**Isobutyrylglycine**

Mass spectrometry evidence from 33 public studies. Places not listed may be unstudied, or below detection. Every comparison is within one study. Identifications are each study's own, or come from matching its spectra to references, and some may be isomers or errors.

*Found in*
- blood plasma (Homo sapiens) [12 studies]
- blood serum (Homo sapiens) [4 studies]
- urine (Homo sapiens) [3 studies]
- cecal contents (Mus musculus) [3 studies]
- blood plasma (Mus musculus) [3 studies]
- feces (Homo sapiens) [2 studies]
- blood serum (Mus musculus) [2 studies]
- heart (Mus musculus) [2 studies]
- skeletal muscle (Bos taurus) [1 study]
- blood serum (Homo sapiens with Plasmodium falciparum) [1 study]
- IMR-90 cells (Homo sapiens) [1 study]
- cecal contents (Mus musculus with Clostridioides difficile) [1 study]
- lung (Mus musculus) [1 study]
- feces (Mus musculus) [1 study]
- cecum (Mus musculus with Escherichia coli) [1 study]
- cecum (Mus musculus) [1 study]
- colon mucosa (Mus musculus) [1 study]
- stomach contents (Mus musculus) [1 study]
- proximal small intestine contents (Mus musculus) [1 study]
- mid small intestine contents (Mus musculus) [1 study]
- distal small intestine contents (Mus musculus) [1 study]
- colon contents (Mus musculus) [1 study]
- gastrocnemius muscle (Mus musculus) [1 study]
- feces (microbial community with Homo sapiens) [1 study]

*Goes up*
- LPS (1 mg/kg, 18 h) vs sham control [hearts of aged (24-month-old) male C57BL/6J mice]: 2.5-fold (n=5)
- LPS (3 mg/kg, 18 h) vs sham control [hearts of young adult (10-week-old) male C57BL/6J mice]: 3.5-fold (n=6)
- moderate hyperglycemia (intensive insulin) vs severe hyperglycemia (standard insulin) in streptozotocin diabetes [kidney cortex of male Sprague Dawley rats]: 1.8-fold (n=12)

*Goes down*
- 30 h after C. difficile challenge vs before challenge [cecal content of cefoperazone-treated adult C57BL/6 mice]: 11-fold (n=7)
- week 2 vs week 1 after diagnosis [stool of people with primary Clostridioides difficile infection]: 1.6-fold (n=46)
- TB-peptide after LPS vs LPS alone (3 mg/kg LPS, 18 h) [hearts of young adult (10-week-old) male C57BL/6J mice]: 5.1-fold (n=6)
- severe hyperglycemia (streptozotocin diabetes, standard insulin) vs non-diabetic control [kidney cortex of male Sprague Dawley rats]: 2-fold (n=12)